## Cholesterol, cholesteryl esters and glycerolipids in primary visual cortex of aged APOE3/3 mice

Primary visual cortex was dissected from 14-15 month-old male targeted-replacement mice homozygous for human APOE3, the common, neutral-risk allele. Lipids were extracted with MTBE/methanol and measured by targeted multiple-reaction monitoring in normal-phase positive mode. This mode covers free cholesterol, oxysterols, cholesteryl esters, diacylglycerols and triacylglycerols.

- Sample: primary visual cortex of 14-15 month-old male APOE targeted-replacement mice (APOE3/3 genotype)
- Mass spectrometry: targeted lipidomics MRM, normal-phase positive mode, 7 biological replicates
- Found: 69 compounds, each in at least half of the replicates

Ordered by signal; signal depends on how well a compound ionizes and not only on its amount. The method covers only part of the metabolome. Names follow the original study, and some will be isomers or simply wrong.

| rank | compound | seen in |
| --- | --- | --- |
| 1 | Cholesterol | 7/7 |
| 2 | CE 20:4 | 7/7 |
| 3 | CE 18:2 | 7/7 |
| 4 | DG 16:0_18:1 | 7/7 |
| 5 | DG 16:0_16:0 | 7/7 |
| 6 | 24-Hydroxycholesterol | 7/7 |
| 7 | 27-Hydroxycholesterol | 7/7 |
| 8 | DG 38:4_18:0 | 7/7 |
| 9 | DG 16:0_18:0 | 7/7 |
| 10 | DG 18:0_18:1 | 7/7 |
| 11 | CE 22:6 | 7/7 |
| 12 | DG 18:1_18:1 | 7/7 |
| 13 | TG 52:1_18:0 | 7/7 |
| 14 | TG 50:3_16:1 | 7/7 |
| 15 | CE 18:1 | 7/7 |
| 16 | TG 48:1_16:0 | 7/7 |
| 17 | TG 52:3_18:1 | 7/7 |
| 18 | DG 16:0_18:2 | 7/7 |
| 19 | DG 14:0_14:0 | 7/7 |
| 20 | DG 16:1_18:1 | 7/7 |
| 21 | TG 52:0_18:0 | 7/7 |
| 22 | DG 16:0_16:1 | 7/7 |
| 23 | TG 54:4_20:4 | 7/7 |
| 24 | TG 54:4_18:1 | 7/7 |
| 25 | TG 50:2_16:1 | 7/7 |
| 26 | TG 54:5_20:4 | 7/7 |
| 27 | DG 18:1_18:2 | 7/7 |
| 28 | CE 16:1 | 7/7 |
| 29 | CE 22:5 | 7/7 |
| 30 | TG 52:4_18:1 | 7/7 |
| 31 | CE 20:3 | 7/7 |
| 32 | DG 18:0_18:2 | 7/7 |
| 33 | TG 56:5_20:4 | 7/7 |
| 34 | TG 54:5_18:1 | 7/7 |
| 35 | TG 58:8_22:6 | 7/7 |
| 36 | TG 58:9_22:6 | 7/7 |
| 37 | DG 14:0_16:0 | 7/7 |
| 38 | TG 54:2_18:0 | 7/7 |
| 39 | CE 16:0 | 7/7 |
| 40 | TG 56:4_20:4 | 7/7 |
| 41 | DG 38:4_18:1 | 7/7 |
| 42 | TG 50:1_16:1 | 7/7 |
| 43 | TG 52:2_18:0 | 7/7 |
| 44 | TG 56:5_18:1 | 7/7 |
| 45 | TG 56:8_20:4 | 7/7 |
| 46 | DG 16:1_16:1 | 7/7 |
| 47 | TG 54:1_18:0 | 7/7 |
| 48 | DG 18:0_20:1 | 7/7 |
| 49 | TG 54:3_18:0 | 7/7 |
| 50 | TG 56:6_20:4 | 7/7 |
| 51 | CE 18:0 | 7/7 |
| 52 | TG 52:5_20:4 | 7/7 |
| 53 | CE 22:4 | 7/7 |
| 54 | TG 54:6_20:4 | 7/7 |
| 55 | TG 56:7_20:4 | 7/7 |
| 56 | TG 54:0_18:0 | 7/7 |
| 57 | CE 20:1 | 7/7 |
| 58 | TG 56:3_18:1 | 7/7 |
| 59 | TG 56:4_18:1 | 7/7 |
| 60 | TG 54:6_18:1 | 6/7 |
| 61 | CE 20:2 | 7/7 |
| 62 | TG 60:9_22:6 | 7/7 |
| 63 | DG 14:0_16:1 | 7/7 |
| 64 | TG 52:5_18:1 | 7/7 |
| 65 | TG 54:7_20:4 | 7/7 |
| 66 | TG 58:5_20:4 | 7/7 |
| 67 | TG 60:8_22:6 | 7/7 |
| 68 | TG 60:7_22:6 | 7/7 |
| 69 | TG 54:7_18:1 | 5/7 |

Free cholesterol far exceeds every other signal, in keeping with the large unesterified cholesterol pool of brain myelin. Arachidonoyl and linoleoyl cholesteryl esters head the esters, and the brain-specific cholesterol elimination product 24-hydroxycholesterol ranks high.